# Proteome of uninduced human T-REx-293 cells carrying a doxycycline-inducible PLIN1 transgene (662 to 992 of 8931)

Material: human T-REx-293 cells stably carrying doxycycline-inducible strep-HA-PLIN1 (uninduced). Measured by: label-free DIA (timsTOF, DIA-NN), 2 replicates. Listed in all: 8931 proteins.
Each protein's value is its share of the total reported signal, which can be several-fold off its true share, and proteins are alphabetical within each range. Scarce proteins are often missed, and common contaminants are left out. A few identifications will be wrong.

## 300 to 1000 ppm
* ACO2
* ACTR1A
* ALDH2
* ATP5IF1
* CHCHD3
* DCTN2
* FEN1
* GNAS
* GSR
* HMGCS1
* HNRNPUL1
* IRS4
* ME2
* MOGS
* NSFL1C
* OLA1
* PLS3
* PRPF19
* PSAT1
* PSMC2
* PSMD2
* SAFB
* SARS1
* SDHA
* SLC16A1
* TFAM
* TUBA4A
* UBE2L3
* VAMP2/VAMP3
* VBP1

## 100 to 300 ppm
* ABCF1
* ACAA2
* ACADM
* ACP1
* ACSL3
* ACTL6A
* ACTR3
* ADAR
* ADRM1
* ADSL
* ADSS2
* AKR1B1
* AKR7A2
* ALDH1B1
* ALDH7A1
* ALDH9A1
* ALDOC
* ANXA6
* APMAP
* ARCN1
* ARGLU1
* ARL1
* ARL3
* ARL6IP1
* ATAD1
* ATAD3A
* ATXN10
* BANF1
* BAZ1B
* BLVRA
* BRI3BP
* BTF3
* CBR1
* CBX5
* CCAR2
* CCDC124
* CCDC86
* CD63
* CDC42
* CDC5L
* CHMP4B
* CIRBP
* CKAP4
* CLTA
* CMPK1
* CNDP2
* CNP
* COPB2
* COPS7B
* COX7A2
* CPNE1
* CPNE3
* CPSF6
* CRKL
* CSDE1
* CSNK2B
* CSTB
* CTNNBL1
* CTSD
* CYCS
* DBN1
* DDAH1
* DDX18
* DDX23
* DDX46
* DDX47
* DDX56
* DENR
* DHX30
* DKC1
* DLAT
* DLST
* DNAJC7
* DNAJC8
* DRG1
* DSG2
* DYNLRB1
* EBNA1BP2
* ECI1
* EDC4
* EDF1
* EIF2S3/EIF2S3B
* EIF3J
* EIF3K
* EIF3M
* EIF4E
* EIF4G2
* EIF5
* EMC2
* EPB41L2
* EPHX1
* ESPL1
* ESYT1
* FDFT1
* FH
* FKBP10
* FKBP8
* FSCN1
* GCN1
* GCSH
* GET3
* GLOD4
* GLRX3
* GNAI3
* GNB1
* GNL3
* GOLGB1
* GOT1
* GPS1
* GSPT1/GSPT2
* H1-3
* HADH
* HADHB
* HARS1
* HDGF
* HDLBP
* HEATR1
* HP1BP3
* IDH1
* IDH3B
* IGF2BP3
* INTS6
* IPO7
* ISYNA1
* JPT2
* KARS1
* KIF5B
* KRT19
* LAMP1
* LETM1
* LGALS3BP
* LMAN1
* LMAN2
* LONP1
* LSM8
* LUC7L2
* LYAR
* MAGOHB
* MAOA
* MAT2B
* MCM2
* MCM6
* MDN1
* MIA3
* MLEC
* MPDU1
* MRPL13
* MRPL19
* MRPS7
* MTA2
* MTHFD1L
* MYL6
* NAA50
* NAMPT
* NARS1
* NAT10
* NDUFA5
* NDUFA8
* NDUFAF2
* NDUFB10
* NDUFB9
* NDUFS1
* NDUFS2
* NIFK
* NOC2L
* NOC3L
* NOP16
* NSA2
* NTMT1
* NUDT19
* NUDT5
* NUP155
* NUP205
* P3H1
* PABPN1
* PDAP1
* PDCD6IP
* PDHB
* PDS5A
* PES1
* PFAS
* PFDN1
* PGLS
* PGRMC2
* PMPCA
* PMPCB
* PNN
* POLDIP2
* POLR2E
* POLR2H
* PPP1CA
* PPP1CB
* PPP5C
* PSMA2
* PSMA5
* PSMB7
* PSMC1
* PSMC6
* PSMD1
* PSMD6
* PSMG1
* PSPC1
* PTBP2
* PTMS
* PTPA
* PYCR2
* RAB14
* RAB18
* RAB2A
* RAB35
* RAB8A
* RAC1
* RAE1
* RBBP7
* RBM4
* RBM4B/RBM4
* RCN1
* RDX
* RER1
* RNPEP
* RO60
* RPA1
* RPF2
* RPL39/RPL39P5
* RPS27L
* RRP1
* RRP12
* RRP1B
* RTN3
* RTN4
* SACM1L
* SAE1
* SARS2
* SEC61A1
* SEC63
* SELENOI
* SEPTIN2
* SF3B2
* SF3B6
* SFN
* SLC25A1
* SLC25A11
* SLC25A13
* SLC25A6
* SLIRP
* SMARCA5
* SMC1A
* SMC3
* SNW1
* SPTBN1
* SRP9
* SRRT
* SRSF4
* SRSF5
* STX7
* SUMF2
* TACO1
* TBL3
* TFG
* TFRC
* TIMM17A
* TMED2
* TMED9
* TMEM109
* TMEM38B
* TMEM43
* TMEM97
* TMX2
* TNPO1
* TOMM20
* TPD52L2
* TPM1
* TPR
* TPT1
* TRIP13
* TRRAP
* TSPAN3
* TUBB4A/TUBB/TUBB4B/…
* U2SURP
* UBA2
* UBE2D3/UBE2D2
* UBE2M
* UHRF1
* UQCRB
* USP39
* USP5
* UTRN
* VAMP3
* VAT1
* VPS26A
* VPS35
* VRK1
* WARS1
* WBP11
* WDR18
* WDR77
* XRN2
* YARS2
* YTHDF2
* ZMPSTE24
* ZNF326